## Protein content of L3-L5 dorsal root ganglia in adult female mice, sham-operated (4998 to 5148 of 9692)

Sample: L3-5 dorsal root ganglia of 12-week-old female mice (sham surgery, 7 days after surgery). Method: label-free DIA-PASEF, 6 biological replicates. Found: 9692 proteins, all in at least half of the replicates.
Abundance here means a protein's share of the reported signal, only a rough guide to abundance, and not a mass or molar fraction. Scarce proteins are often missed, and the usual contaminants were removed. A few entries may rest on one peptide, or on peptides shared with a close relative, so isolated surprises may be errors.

| rank | gene | abundance (ppm) | detected in |
| --- | --- | --- | --- |
| 4998 | Pelp1 | 26 | 6/6 |
| 4999 | Cnot9 | 26 | 6/6 |
| 5000 | Fyttd1 | 26 | 6/6 |
| 5001 | Ube2b | 26 | 6/6 |
| 5002 | Mib1 | 26 | 6/6 |
| 5003 | Cyp4x1 | 26 | 6/6 |
| 5004 | Wdr43 | 26 | 6/6 |
| 5005 | Fdx2 | 26 | 6/6 |
| 5006 | Arid1b | 26 | 6/6 |
| 5007 | Npl | 26 | 6/6 |
| 5008 | Uba52 | 26 | 5/6 |
| 5009 | Cdh5 | 26 | 6/6 |
| 5010 | Osgep | 26 | 6/6 |
| 5011 | Rftn2 | 26 | 6/6 |
| 5012 | Ireb2 | 26 | 6/6 |
| 5013 | Slc7a1 | 26 | 6/6 |
| 5014 | Scly | 26 | 6/6 |
| 5015 | Azgp1 | 26 | 6/6 |
| 5016 | Porcn | 26 | 6/6 |
| 5017 | Bst2 | 26 | 6/6 |
| 5018 | Tspan3 | 26 | 5/6 |
| 5019 | Pdlim1 | 26 | 6/6 |
| 5020 | Cln8 | 26 | 6/6 |
| 5021 | Tmem9b | 26 | 6/6 |
| 5022 | Ednrb | 26 | 6/6 |
| 5023 | Aif1 | 26 | 6/6 |
| 5024 | Pex16 | 26 | 6/6 |
| 5025 | Zbtb8os | 26 | 6/6 |
| 5026 | Plpp1 | 26 | 6/6 |
| 5027 | Tmem131 | 26 | 6/6 |
| 5028 | Hcn1 | 26 | 6/6 |
| 5029 | Baiap2 | 26 | 6/6 |
| 5030 | Ndufaf7 | 26 | 6/6 |
| 5031 | Tmem259 | 26 | 6/6 |
| 5032 | Wwp1 | 26 | 6/6 |
| 5033 | Abcc4 | 26 | 6/6 |
| 5034 | Nmt2 | 26 | 6/6 |
| 5035 | Cabp1 | 26 | 6/6 |
| 5036 | Chn1 | 26 | 6/6 |
| 5037 | Armcx2 | 26 | 6/6 |
| 5038 | Anapc1 | 26 | 6/6 |
| 5039 | Tmtc1 | 26 | 6/6 |
| 5040 | Htra1 | 26 | 6/6 |
| 5041 | Tle5 | 26 | 6/6 |
| 5042 | Prmt9 | 26 | 6/6 |
| 5043 | Phka1 | 26 | 6/6 |
| 5044 | Mphosph10 | 26 | 6/6 |
| 5045 | Ubr1 | 26 | 6/6 |
| 5046 | Gprc5b | 26 | 6/6 |
| 5047 | Inpp5b | 26 | 6/6 |
| 5048 | Hexim1 | 26 | 6/6 |
| 5049 | Commd5 | 26 | 6/6 |
| 5050 | Ccm2 | 26 | 6/6 |
| 5051 | Rxrb | 26 | 5/6 |
| 5052 | Tmprss13 | 26 | 4/6 |
| 5053 | Mmp20 | 26 | 5/6 |
| 5054 | Agpat5 | 26 | 6/6 |
| 5055 | Coro6 | 26 | 6/6 |
| 5056 | Fhip2b | 26 | 5/6 |
| 5057 | Camsap3 | 26 | 6/6 |
| 5058 | Dmwd | 26 | 6/6 |
| 5059 | Rprd2 | 26 | 6/6 |
| 5060 | Kctd16 | 26 | 6/6 |
| 5061 | Sesn3 | 26 | 6/6 |
| 5062 | Samd9l | 26 | 6/6 |
| 5063 | Iws1 | 26 | 6/6 |
| 5064 | Wdr59 | 26 | 6/6 |
| 5065 | Endog | 26 | 6/6 |
| 5066 | Fermt3 | 26 | 6/6 |
| 5067 | Ptprf | 26 | 6/6 |
| 5068 | Maco1 | 25 | 6/6 |
| 5069 | Nxn | 25 | 6/6 |
| 5070 | Clspn | 25 | 5/6 |
| 5071 | Large1 | 25 | 6/6 |
| 5072 | Wtap | 25 | 6/6 |
| 5073 | Ndufaf5 | 25 | 6/6 |
| 5074 | Ikbke/Tbk1 | 25 | 6/6 |
| 5075 | Retreg2 | 25 | 6/6 |
| 5076 | Ubac1 | 25 | 6/6 |
| 5077 | Hltf | 25 | 6/6 |
| 5078 | Magee1 | 25 | 6/6 |
| 5079 | Pggt1b | 25 | 6/6 |
| 5080 | Slc12a7 | 25 | 6/6 |
| 5081 | Chmp7 | 25 | 6/6 |
| 5082 | Clip3 | 25 | 6/6 |
| 5083 | Josd2 | 25 | 6/6 |
| 5084 | Yif1b | 25 | 6/6 |
| 5085 | Specc1 | 25 | 6/6 |
| 5086 | Wdr54 | 25 | 6/6 |
| 5087 | Tmem161a | 25 | 6/6 |
| 5088 | Mrfap1 | 25 | 6/6 |
| 5089 | Paat | 25 | 6/6 |
| 5090 | Tmcc3 | 25 | 6/6 |
| 5091 | Ppp1r13l | 25 | 6/6 |
| 5092 | Gramd1a/Gramd1b | 25 | 6/6 |
| 5093 | Atg16l1 | 25 | 6/6 |
| 5094 | Ddx18 | 25 | 6/6 |
| 5095 | Ndfip1 | 25 | 6/6 |
| 5096 | Tor1b | 25 | 6/6 |
| 5097 | Jpt1 | 25 | 6/6 |
| 5098 | Pctp | 25 | 6/6 |
| 5099 | Apoc3 | 25 | 6/6 |
| 5100 | Clip4 | 25 | 6/6 |
| 5101 | Ttc39b | 25 | 6/6 |
| 5102 | Art4 | 25 | 6/6 |
| 5103 | Cldn5 | 25 | 6/6 |
| 5104 | Wipi1 | 25 | 6/6 |
| 5105 | Coa7 | 25 | 6/6 |
| 5106 | Cyp2s1 | 25 | 6/6 |
| 5107 | Xrcc6 | 25 | 6/6 |
| 5108 | Zfyve27 | 25 | 6/6 |
| 5109 | F8a1 | 25 | 6/6 |
| 5110 | Man2a1 | 25 | 6/6 |
| 5111 | Frmd3 | 25 | 6/6 |
| 5112 | Micall2 | 25 | 6/6 |
| 5113 | Pttg1ip | 25 | 6/6 |
| 5114 | Pard3 | 25 | 6/6 |
| 5115 | Cyb5d2 | 25 | 6/6 |
| 5116 | Cnksr2 | 25 | 6/6 |
| 5117 | Atpaf1 | 25 | 6/6 |
| 5118 | Fzd2/Fzd7 | 25 | 6/6 |
| 5119 | Iigp1 | 25 | 6/6 |
| 5120 | Mfap1a/Mfap1b | 25 | 6/6 |
| 5121 | Wasf3 | 25 | 6/6 |
| 5122 | Insr | 25 | 6/6 |
| 5123 | Cacnb1/Cacnb2/Cacnb3/… | 25 | 6/6 |
| 5124 | Fez1 | 25 | 6/6 |
| 5125 | Enoph1 | 25 | 6/6 |
| 5126 | Morc3 | 25 | 6/6 |
| 5127 | Cadm2 | 25 | 6/6 |
| 5128 | Naprt | 25 | 6/6 |
| 5129 | Cul7 | 25 | 6/6 |
| 5130 | Rab9b | 25 | 6/6 |
| 5131 | Slc23a2 | 25 | 6/6 |
| 5132 | Cdc42se2 | 25 | 6/6 |
| 5133 | Siae | 25 | 6/6 |
| 5134 | Mtres1 | 25 | 6/6 |
| 5135 | Manea | 25 | 6/6 |
| 5136 | Mpzl1 | 25 | 6/6 |
| 5137 | Dda1 | 25 | 6/6 |
| 5138 | Tanc1 | 25 | 6/6 |
| 5139 | Fpgs | 25 | 6/6 |
| 5140 | Pyroxd1 | 25 | 6/6 |
| 5141 | Sco1 | 25 | 6/6 |
| 5142 | Pon1 | 25 | 6/6 |
| 5143 | Elovl4 | 25 | 6/6 |
| 5144 | Slc38a2 | 25 | 6/6 |
| 5145 | Galns | 25 | 6/6 |
| 5146 | Lpgat1 | 25 | 6/6 |
| 5147 | Fbxl8 | 25 | 6/6 |
| 5148 | Hdac3 | 25 | 6/6 |